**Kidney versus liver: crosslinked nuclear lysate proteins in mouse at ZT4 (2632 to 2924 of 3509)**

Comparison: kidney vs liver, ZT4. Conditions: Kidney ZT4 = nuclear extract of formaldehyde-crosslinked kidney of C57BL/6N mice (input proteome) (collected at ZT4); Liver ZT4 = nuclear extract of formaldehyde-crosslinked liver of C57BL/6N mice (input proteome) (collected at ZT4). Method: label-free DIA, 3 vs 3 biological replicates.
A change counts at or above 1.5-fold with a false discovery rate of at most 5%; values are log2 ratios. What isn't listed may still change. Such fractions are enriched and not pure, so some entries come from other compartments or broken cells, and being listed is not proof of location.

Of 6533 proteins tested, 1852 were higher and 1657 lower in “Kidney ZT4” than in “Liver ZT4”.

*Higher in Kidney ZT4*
symbol	accession	description	log2_fold_change	replicates_agreeing
Cep350	E9Q309	Centrosome-associated protein 350	+0.9	3/3
Ubl7	Q91W67	Ubiquitin-like protein 7	+0.9	3/3
Lims2	Q91XD2	LIM and senescent cell antigen-like-containing domain protein 2	+0.9	3/3
Ube2z	Q3UE37	Ubiquitin-conjugating enzyme E2 Z	+0.9	3/3
Cdk18	Q04899	Cyclin-dependent kinase 18	+0.9	3/3
Serpind1	P49182	Heparin cofactor 2	+0.9	3/3
Stub1	Q9WUD1	E3 ubiquitin-protein ligase CHIP	+0.9	3/3
Ubl4a	P21126	Ubiquitin-like protein 4A	+0.9	3/3
Bod1	Q5SQY2	Biorientation of chromosomes in cell division protein 1	+0.9	3/3
Atp1b3	P97370	Sodium/potassium-transporting ATPase subunit beta-3	+0.9	3/3
Kank3	Q9Z1P7	KN motif and ankyrin repeat domain-containing protein 3	+0.9	3/3
Rnase4	Q9JJH1	Ribonuclease 4	+0.9	3/3
Map2k1	P31938	Dual specificity mitogen-activated protein kinase kinase 1	+0.9	3/3
Tuba4a	P68368	Tubulin alpha-4A chain	+0.9	3/3
Kif5b	Q61768	Kinesin-1 heavy chain	+0.9	3/3
Rragc	Q99K70	Ras-related GTP-binding protein C	+0.9	3/3
Zpr1	Q62384	Zinc finger protein ZPR1	+0.9	3/3
Dlgap4	B1AZP2	Disks large-associated protein 4	+0.9	3/3
Nt5c	Q9JM14	5'(3')-deoxyribonucleotidase, cytosolic type	+0.9	3/3
Q8C5K5	Q8C5K5	Uncharacterized protein CXorf38 homolog	+0.9	3/3
Apon	G3X9D6	Apolipoprotein N	+0.9	3/3
Zkscan1	Q8BGS3	Zinc finger protein with KRAB and SCAN domains 1	+0.9	3/3
Vipas39	Q8BGQ1	Spermatogenesis-defective protein 39 homolog	+0.9	3/3
Hnmt	Q91VF2	Histamine N-methyltransferase	+0.9	3/3
Pbxip1	Q3TVI8	Pre-B-cell leukemia transcription factor-interacting protein 1	+0.9	3/3
Cpn1	Q9JJN5	Carboxypeptidase N catalytic chain	+0.9	3/3
Swap70	Q6A028	Switch-associated protein 70	+0.9	3/3
Pycr2	Q922Q4	Pyrroline-5-carboxylate reductase 2	+0.9	3/3
Hprt1	P00493	Hypoxanthine-guanine phosphoribosyltransferase	+0.9	3/3
Flnc	Q8VHX6	Filamin-C	+0.9	3/3
Mrm2	Q9CPY0	rRNA methyltransferase 2, mitochondrial	+0.9	3/3
Mup3	P04939	Major urinary protein 3	+0.9	3/3
Ppcs	Q8VDG5	Phosphopantothenate--cysteine ligase	+0.9	3/3
Mrpl23	O35972	Large ribosomal subunit protein uL23m	+0.9	3/3
Acadm	P45952	Medium-chain specific acyl-CoA dehydrogenase, mitochondrial	+0.9	3/3
F13b	Q07968	Coagulation factor XIII B chain	+0.9	3/3
Fgfr1op2	Q9CRA9	FGFR1 oncogene partner 2 homolog	+0.9	3/3
Npm3	Q9CPP0	Nucleoplasmin-3	+0.9	3/3
Clns1a	Q61189	Methylosome subunit pICln	+0.9	3/3
Dstn	Q9R0P5	Destrin	+0.9	3/3
Snx9	Q91VH2	Sorting nexin-9	+0.9	3/3
Polr2f	P61219	DNA-directed RNA polymerases I, II, and III subunit RPABC2	+0.9	3/3
Dnajc28	Q8VCE1	DnaJ homolog subfamily C member 28	+0.9	3/3
Grb2	Q60631	Growth factor receptor-bound protein 2	+0.9	3/3
Cep43	Q66JX5	Centrosomal protein 43	+0.9	3/3
Tubb4a	Q9D6F9	Tubulin beta-4A chain	+0.9	3/3
Blmh	Q8R016	Bleomycin hydrolase	+0.9	3/3
Snrpd3	P62320	Small nuclear ribonucleoprotein Sm D3	+0.9	3/3
Tmem43	Q9DBS1	Transmembrane protein 43	+0.9	3/3
Nt5c3a	Q9D020	Cytosolic 5'-nucleotidase 3A	+0.9	3/3
Pls3	Q99K51	Plastin-3	+0.9	3/3
Serpinf1	P97298	Pigment epithelium-derived factor	+0.9	3/3
Pfdn2	O70591	Prefoldin subunit 2	+0.9	3/3
Ubqln1	Q8R317	Ubiquilin-1	+0.9	3/3
Wdr77	Q99J09	Methylosome protein WDR77	+0.9	3/3
Mbnl2	Q8C181	Muscleblind-like protein 2	+0.9	3/3
Nrp2	O35375	Neuropilin-2	+0.9	3/3
Amacr	O09174	Alpha-methylacyl-CoA racemase	+0.9	3/3
Mettl3	Q8C3P7	N(6)-adenosine-methyltransferase catalytic subunit METTL3	+0.9	3/3
Pgk1	P09411	Phosphoglycerate kinase 1	+0.9	3/3
Fam107b	Q3TGF2	Protein FAM107B	+0.9	3/3
Itih1	Q61702	Inter-alpha-trypsin inhibitor heavy chain H1	+0.9	3/3
Chmp1a	Q921W0	Charged multivesicular body protein 1a	+0.9	3/3
Tmed3	Q78IS1	Transmembrane emp24 domain-containing protein 3	+0.9	3/3
Ggt5	Q9Z2A9	Glutathione hydrolase 5 proenzyme	+0.9	3/3
Stam	P70297	Signal transducing adapter molecule 1	+0.9	3/3
Atpaf2	Q91YY4	ATP synthase mitochondrial F1 complex assembly factor 2	+0.9	3/3
Dtnbp1	Q91WZ8	Dysbindin	+0.9	3/3
Ppt1	O88531	Palmitoyl-protein thioesterase 1	+0.9	3/3
Git1	Q68FF6	ARF GTPase-activating protein GIT1	+0.9	3/3
Pdxk	Q8K183	Pyridoxal kinase	+0.9	3/3
Itm2b	O89051	Integral membrane protein 2B	+0.9	3/3
Terf2ip	Q91VL8	Telomeric repeat-binding factor 2-interacting protein 1	+0.9	3/3
Gosr1	O88630	Golgi SNAP receptor complex member 1	+0.9	3/3
Ube2s	Q921J4	Ubiquitin-conjugating enzyme E2 S	+0.9	3/3
Mrpl33	Q9CQP0	Large ribosomal subunit protein bL33m	+0.9	3/3
Wars1	P32921	Tryptophan--tRNA ligase, cytoplasmic	+0.9	3/3
Hs1bp3	Q3TC93	HCLS1-binding protein 3	+0.9	3/3
Dtymk	P97930	Thymidylate kinase	+0.9	3/3
Erh	P84089	Enhancer of rudimentary homolog	+0.9	3/3
Nubpl	Q9CWD8	Iron-sulfur cluster transfer protein NUBPL	+0.9	3/3
Myo1d	Q5SYD0	Unconventional myosin-Id	+0.9	3/3
Fam171a1	A2ATK9	Family with sequence similarity 171, member A1	+0.9	3/3
Med28	Q920D3	Mediator of RNA polymerase II transcription subunit 28	+0.9	3/3
Hbq1b	Q3U0A6	Globin d1	+0.9	3/3
Fbxo22	Q78JE5	F-box only protein 22	+0.9	3/3
Pfdn4	E9Q6U4	Isoform of Q3UWL8, Prefoldin subunit 4	+0.9	3/3
Apoc1	P34928	Apolipoprotein C-I	+0.9	3/3
Mrpl55	Q9CZ83	Large ribosomal subunit protein mL55	+0.9	3/3
Polr2j	O08740	DNA-directed RNA polymerase II subunit RPB11	+0.9	3/3
Isca2	Q9DCB8	Iron-sulfur cluster assembly 2 homolog, mitochondrial	+0.9	3/3
Selenot	P62342	Thioredoxin reductase-like selenoprotein T	+0.9	3/3
Stxbp1	O08599	Syntaxin-binding protein 1	+0.9	3/3
Tiprl	Q8BH58	TIP41-like protein	+0.9	3/3
Ccdc6	D3YZP9	Coiled-coil domain-containing protein 6	+0.9	3/3
Spag9	Q58A65	C-Jun-amino-terminal kinase-interacting protein 4	+0.9	3/3
Cbx5	Q61686	Chromobox protein homolog 5	+0.9	3/3
Tgoln1	Q62313	Trans-Golgi network integral membrane protein 1	+0.9	3/3
Tpi1	P17751	Triosephosphate isomerase	+0.9	3/3
Hdgfl2	Q3UMU9	Hepatoma-derived growth factor-related protein 2	+0.9	3/3
Ube2f	Q9CY34	NEDD8-conjugating enzyme UBE2F	+0.9	3/3
Pgpep1	Q9ESW8	Pyroglutamyl-peptidase 1	+0.9	3/3
Ciao3	Q7TMW6	Cytosolic iron-sulfur assembly component 3	+0.9	3/3
Itfg1	Q99KW9	T-cell immunomodulatory protein	+0.9	3/3
Tomm6	Q9CQN3	Mitochondrial import receptor subunit TOM6 homolog	+0.9	2/2
Nudt8	Q9CR24	Mitochondrial coenzyme A diphosphatase NUDT8	+0.9	3/3
Ing5	Q9D8Y8	Inhibitor of growth protein 5	+0.9	3/3
Epn2	Q8CHU3	Epsin-2	+0.9	3/3
Cmc2	Q8K199	COX assembly mitochondrial protein 2 homolog	+0.9	3/3
Ap1ar	E9PYF7	AP1AR	+0.9	3/3
Ndufa4	Q62425	Cytochrome c oxidase subunit NDUFA4	+0.9	3/3
Pepd	Q11136	Xaa-Pro dipeptidase	+0.9	3/3
Rab11fip1	Q9D620	Rab11 family-interacting protein 1	+0.9	3/3
Ndufa9	Q9DC69	NADH dehydrogenase [ubiquinone] 1 alpha subcomplex subunit 9, mitochondrial	+0.9	3/3
H2ax	P27661	Histone H2AX	+0.9	3/3
Rab6a	P35279	Ras-related protein Rab-6A	+0.9	3/3
Myo9a	Q8C170	Unconventional myosin-IXa	+0.9	3/3
Cfd	P03953	Complement factor D	+0.9	3/3
Pdcl3	Q8BVF2	Phosducin-like protein 3	+0.9	3/3
Cdc42ep1	Q91W92	Cdc42 effector protein 1	+0.9	3/3
Meaf6	Q2VPQ9	Chromatin modification-related protein MEAF6	+0.9	3/3
Uvrag	Q8K245	UV radiation resistance-associated protein	+0.9	3/3
Sdc3	Q64519	Syndecan-3	+0.9	3/3
Actb	P60710	Actin, cytoplasmic 1	+0.9	3/3
Med18	Q9CZ82	Mediator of RNA polymerase II transcription subunit 18	+0.8	3/3
Dlst	Q9D2G2	Dihydrolipoyllysine-residue succinyltransferase component of 2-oxoglutarate dehydrogenase complex, mitochondrial	+0.8	3/3
Ranbp1	P34022	Ran-specific GTPase-activating protein	+0.8	3/3
Kras	P32883	GTPase KRas	+0.8	3/3
Cfap418	Q3UJP5	Cilia- and flagella-associated protein 418	+0.8	3/3
Bag2	Q91YN9	BAG family molecular chaperone regulator 2	+0.8	3/3
Vcam1	P29533	Vascular cell adhesion protein 1	+0.8	3/3
Hnf1a	P22361	Hepatocyte nuclear factor 1-alpha	+0.8	3/3
Uqcrb	Q9D855	Cytochrome b-c1 complex subunit 7	+0.8	3/3
Prxl2b	Q9DB60	Prostamide/prostaglandin F synthase	+0.8	3/3
Gpx1	P11352	Glutathione peroxidase 1	+0.8	3/3
Gmpr2	Q99L27	GMP reductase 2	+0.8	3/3
Rab14	Q91V41	Ras-related protein Rab-14	+0.8	3/3
Gatb	Q99JT1	Glutamyl-tRNA(Gln) amidotransferase subunit B, mitochondrial	+0.8	3/3
Itgb5	O70309	Integrin beta-5	+0.8	3/3
Clip1	Q922J3	CAP-Gly domain-containing linker protein 1	+0.8	3/3
Ube2m	P61082	NEDD8-conjugating enzyme Ubc12	+0.8	3/3
Tsn	Q62348	Translin	+0.8	3/3
Wipi2	Q80W47	WD repeat domain phosphoinositide-interacting protein 2	+0.8	3/3
Rac1	P63001	Ras-related C3 botulinum toxin substrate 1	+0.8	3/3
Wwtr1	Q9EPK5	WW domain-containing transcription regulator protein 1	+0.8	3/3
Fez2	Q6TYB5	Fasciculation and elongation protein zeta-2	+0.8	3/3

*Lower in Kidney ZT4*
gene	accession	name	log2_fold_change	replicates_agreeing
Luc7l	Q9CYI4	Putative RNA-binding protein Luc7-like 1	-0.9	3/3
Abcb7	Q61102	Iron-sulfur clusters transporter ABCB7, mitochondrial	-0.9	3/3
Nfxl1	E9Q8I7	Nuclear transcription factor, X-box binding-like 1	-0.9	3/3
Eif3e	P60229	Eukaryotic translation initiation factor 3 subunit E	-0.9	3/3
H2-D1	P01899	H-2 class I histocompatibility antigen, D-B alpha chain	-0.9	3/3
Afg3l1	Q920A7	Mitochondrial inner membrane m-AAA protease component AFG3L1	-0.9	3/3
Asph	Q8BSY0	Aspartyl/asparaginyl beta-hydroxylase	-0.9	3/3
Magt1	Q9CQY5	Dolichyl-diphosphooligosaccharide--protein glycosyltransferase subunit MAGT1	-0.9	3/3
Fbxo6	Q9QZN4	F-box only protein 6	-0.9	3/3
Srp14	P16254	Signal recognition particle 14 kDa protein	-0.9	3/3
Psmd12	Q9D8W5	26S proteasome non-ATPase regulatory subunit 12	-0.9	3/3
Ddx56	Q9D0R4	Probable ATP-dependent RNA helicase DDX56	-0.9	3/3
Samhd1	Q60710	Deoxynucleoside triphosphate triphosphohydrolase SAMHD1	-0.9	3/3
Utp4	Q8R2N2	U3 small nucleolar RNA-associated protein 4 homolog	-0.9	2/2
Tnrc6b	Q8BKI2	Trinucleotide repeat-containing gene 6B protein	-0.9	3/3
Rreb1	Q3UH06	Ras-responsive element-binding protein 1	-0.9	3/3
Ddx23	D3Z0M9	RNA helicase	-0.9	3/3
Acadvl	P50544	Very long-chain specific acyl-CoA dehydrogenase, mitochondrial	-0.9	3/3
Letm1	Q9Z2I0	Mitochondrial proton/calcium exchanger protein	-0.9	3/3
Cpox	P36552	Oxygen-dependent coproporphyrinogen-III oxidase, mitochondrial	-0.9	3/3
Sco1	Q5SUC9	Protein SCO1 homolog, mitochondrial	-0.9	3/3
Tmem30a	Q8VEK0	Cell cycle control protein 50A	-0.9	3/3
Psmb2	Q9R1P3	Proteasome subunit beta type-2	-0.9	3/3
Rpl3	P27659	Large ribosomal subunit protein uL3	-0.9	3/3
Mob3a	Q8BSU7	MOB kinase activator 3A	-0.9	2/2
Rbbp6	P97868	E3 ubiquitin-protein ligase RBBP6	-0.9	3/3
Retsat	Q64FW2	All-trans-retinol 13,14-reductase	-0.9	3/3
F10	O88947	Coagulation factor X	-0.8	3/3
Thoc2	B1AZI6	THO complex subunit 2	-0.8	3/3
Mmut	P16332	Methylmalonyl-CoA mutase, mitochondrial	-0.8	3/3
Mbl1	P39039	Mannose-binding protein A	-0.8	3/3
Naprt	Q8CC86	Nicotinate phosphoribosyltransferase	-0.8	3/3
Senp3	Q9EP97	Sentrin-specific protease 3	-0.8	3/3
Stag2	O35638	Cohesin subunit SA-2	-0.8	3/3
Rac2	Q05144	Ras-related C3 botulinum toxin substrate 2	-0.8	3/3
Copz1	P61924	Coatomer subunit zeta-1	-0.8	3/3
Clasrp	Q8CFC7	CLK4-associating serine/arginine rich protein	-0.8	3/3
Rfx5	Q9JL61	DNA-binding protein Rfx5	-0.8	3/3
Ddx42	Q810A7	ATP-dependent RNA helicase DDX42	-0.8	3/3
Sdad1	Q80UZ2	Protein SDA1 homolog	-0.8	2/2
Deptor	Q570Y9	DEP domain-containing mTOR-interacting protein	-0.8	3/3
Tfip11	Q9ERA6	Tuftelin-interacting protein 11	-0.8	3/3
Skic3	F8VPK0	Superkiller complex protein 3	-0.8	3/3
Tor1a	Q9ER39	Torsin-1A	-0.8	3/3
Nop16	Q9CPT5	Nucleolar protein 16	-0.8	3/3
Msl1	Q6PDM1	Male-specific lethal 1 homolog	-0.8	3/3
Wdr18	Q4VBE8	WD repeat-containing protein 18	-0.8	3/3
Psmd2	Q8VDM4	26S proteasome non-ATPase regulatory subunit 2	-0.8	3/3
Esyt2	Q3TZZ7	Extended synaptotagmin-2	-0.8	3/3
Ifi204	P0DOV2	Interferon-activable protein 204	-0.8	3/3
Fyb1	O35601	FYN-binding protein 1	-0.8	3/3
Nsun2	Q1HFZ0	RNA cytosine C(5)-methyltransferase NSUN2	-0.8	3/3
Zfp644	E9Q624	Isoform of E9QA22, Zinc finger protein 644	-0.8	2/2
Q91Z58	Q91Z58	Uncharacterized protein C6orf132 homolog	-0.8	3/3
Mgll	O35678	Monoglyceride lipase	-0.8	3/3
Utp15	Q8C7V3	U3 small nucleolar RNA-associated protein 15 homolog	-0.8	3/3
Cpsf2	O35218	Cleavage and polyadenylation specificity factor subunit 2	-0.8	3/3
Nup133	Q8R0G9	Nuclear pore complex protein Nup133	-0.8	3/3
Copb2	O55029	Coatomer subunit beta'	-0.8	3/3
Synj2bp	Q9D6K5	Synaptojanin-2-binding protein	-0.8	3/3
Chdh	Q8BJ64	Choline dehydrogenase, mitochondrial	-0.8	3/3
Plekha5	E9Q6H8	Pleckstrin homology domain containing, family A member 5	-0.8	3/3
Rock1	P70335	Rho-associated protein kinase 1	-0.8	3/3
Atp13a1	Q9EPE9	Endoplasmic reticulum transmembrane helix translocase	-0.8	3/3
Dpp9	Q8BVG4	Dipeptidyl peptidase 9	-0.8	3/3
Rpl18a	P62717	Large ribosomal subunit protein eL20	-0.8	3/3
Eif3c	Q8R1B4	Eukaryotic translation initiation factor 3 subunit C	-0.8	3/3
Ociad2	Q9D8W7	OCIA domain-containing protein 2	-0.8	3/3
Aars2	Q14CH7	Alanine--tRNA ligase, mitochondrial	-0.8	3/3
Rpl32	P62911	Large ribosomal subunit protein eL32	-0.8	3/3
Kmt2b	O08550	Histone-lysine N-methyltransferase 2B	-0.8	3/3
Nans	Q99J77	N-acetylneuraminate-9-phosphate synthase	-0.8	3/3
Rpl22l1	Q9D7S7	Ribosomal protein eL22-like 1	-0.8	3/3
Dnm3	Q8BZ98	Dynamin-3	-0.8	3/3
Exosc10	P56960	Exosome complex component 10	-0.8	3/3
Uggt1	Q6P5E4	UDP-glucose:glycoprotein glucosyltransferase 1	-0.8	3/3
Hsd17b10	O08756	3-hydroxyacyl-CoA dehydrogenase type-2	-0.8	3/3
Spast	Q9QYY8	Spastin	-0.8	3/3
Flii	Q9JJ28	Protein flightless-1 homolog	-0.8	3/3
Kif1c	O35071	Kinesin-like protein KIF1C	-0.8	3/3
Epm2aip1	Q8VEH5	EPM2A-interacting protein 1	-0.8	3/3
Ints2	Q80UK8	Integrator complex subunit 2	-0.8	2/2
Slc38a10	Q5I012	Solute carrier family 38 member 10	-0.8	3/3
Papss2	O88428	Bifunctional 3'-phosphoadenosine 5'-phosphosulfate synthase 2	-0.8	3/3
Ddx5	Q61656	Probable ATP-dependent RNA helicase DDX5	-0.8	3/3
Rps28	P62858	Small ribosomal subunit protein eS28	-0.8	3/3
Morf4l2	Q9R0Q4	Mortality factor 4-like protein 2	-0.8	3/3
Cstf1	Q99LC2	Cleavage stimulation factor subunit 1	-0.8	3/3
Riox1	Q9JJF3	Ribosomal oxygenase 1	-0.8	3/3
Sgpp1	Q9JI99	Sphingosine-1-phosphate phosphatase 1	-0.8	3/3
Derl1	Q99J56	Derlin-1	-0.8	3/3
Zbtb7a	O88939	Zinc finger and BTB domain-containing protein 7A	-0.8	3/3
Prdx6	O08709	Peroxiredoxin-6	-0.8	3/3
Rdx	P26043	Radixin	-0.8	3/3
Gfap	P03995	Glial fibrillary acidic protein	-0.8	2/2
Nup93	Q8BJ71	Nuclear pore complex protein Nup93	-0.8	3/3
Rrs1	Q9CYH6	Ribosome biogenesis regulatory protein homolog	-0.8	3/3
Cul4b	A2A432	Cullin-4B	-0.8	3/3
Elac2	Q80Y81	Zinc phosphodiesterase ELAC protein 2	-0.8	3/3
Kdm1a	Q6ZQ88	Lysine-specific histone demethylase 1A	-0.8	3/3
Qars1	Q8BML9	Glutamine--tRNA ligase	-0.8	3/3
Oplah	Q8K010	5-oxoprolinase	-0.8	3/3
Usp33	Q8R5K2	Ubiquitin carboxyl-terminal hydrolase 33	-0.8	2/2
Nabp2	Q8R2Y9	SOSS complex subunit B1	-0.8	3/3
Cdkn2aip	Q8BI72	CDKN2A-interacting protein	-0.8	3/3
S100a13	P97352	Protein S100-A13	-0.8	3/3
Eif3l	Q8QZY1	Eukaryotic translation initiation factor 3 subunit L	-0.8	3/3
Rpl10	Q6ZWV3	Large ribosomal subunit protein uL16	-0.8	3/3
Cdc123	Q8CII2	Translation initiation factor eIF2 assembly protein	-0.8	3/3
Scyl3	Q9DBQ7	Protein-associating with the carboxyl-terminal domain of ezrin	-0.8	3/3
Sumo2	P61957	Small ubiquitin-related modifier 2	-0.8	3/3
Smchd1	Q6P5D8	Structural maintenance of chromosomes flexible hinge domain-containing protein 1	-0.8	3/3
Med23	Q80YQ2	Mediator of RNA polymerase II transcription subunit 23	-0.8	2/2
Abce1	P61222	ATP-binding cassette sub-family E member 1	-0.8	3/3
Rpl36a	P83882	Large ribosomal subunit protein eL42	-0.8	3/3
Rab9a	Q9R0M6	Ras-related protein Rab-9A	-0.8	3/3
Chka	O54804	Choline kinase alpha	-0.8	3/3
Rassf7	Q9DD19	Ras association domain-containing protein 7	-0.8	3/3
Ncor2	Q9WU42	Nuclear receptor corepressor 2	-0.8	3/3
Eef1d	P57776	Elongation factor 1-delta	-0.8	3/3
Cdc73	Q8JZM7	Parafibromin	-0.8	3/3
Rhot1	Q8BG51	Mitochondrial Rho GTPase 1	-0.8	3/3
Kank2	Q8BX02	KN motif and ankyrin repeat domain-containing protein 2	-0.8	3/3
Xpnpep3	B7ZMP1	Xaa-Pro aminopeptidase 3	-0.8	3/3
Ece1	Q4PZA2	Endothelin-converting enzyme 1	-0.8	3/3
Eloa	Q8CB77	Elongin-A	-0.8	3/3
Arhgef10l	A2AWP8	Rho guanine nucleotide exchange factor 10-like protein	-0.8	3/3
Ttc38	A3KMP2	Tetratricopeptide repeat protein 38	-0.8	3/3
Ankrd17	Q99NH0	Ankyrin repeat domain-containing protein 17	-0.8	3/3
Cyp51a1	Q8K0C4	Lanosterol 14-alpha demethylase	-0.8	3/3
Oat	P29758	Ornithine aminotransferase, mitochondrial	-0.8	3/3
Mfn1	Q811U4	Mitofusin-1	-0.8	3/3
Nav2	V9GXT3	Neuron navigator 2	-0.8	3/3
Nemf	Q8CCP0	Ribosome quality control complex subunit NEMF	-0.8	3/3
Smc3	Q9CW03	Structural maintenance of chromosomes protein 3	-0.8	3/3
Q149G0	Q149G0	UPF0561 protein C2orf68 homolog	-0.8	3/3
Emc1	Q8C7X2	ER membrane protein complex subunit 1	-0.8	3/3
Il6st	Q00560	Interleukin-6 receptor subunit beta	-0.8	3/3
Smyd5	Q3TYX3	Protein-lysine N-trimethyltransferase SMYD5	-0.8	3/3
Prp4k	Q61136	Serine/threonine-protein kinase PRP4 homolog	-0.8	3/3
Dido1	Q8C9B9	Death-inducer obliterator 1	-0.8	3/3
Fndc3b	Q6NWW9	Fibronectin type III domain-containing protein 3B	-0.8	3/3
Nlrx1	Q3TL44	NLR family member X1	-0.8	3/3
Diaph2	O70566	Protein diaphanous homolog 2	-0.8	3/3
Rps3a	P97351	Small ribosomal subunit protein eS1	-0.8	3/3
Pes1	Q9EQ61	Pescadillo homolog	-0.8	2/2
Copb1	Q9JIF7	Coatomer subunit beta	-0.8	3/3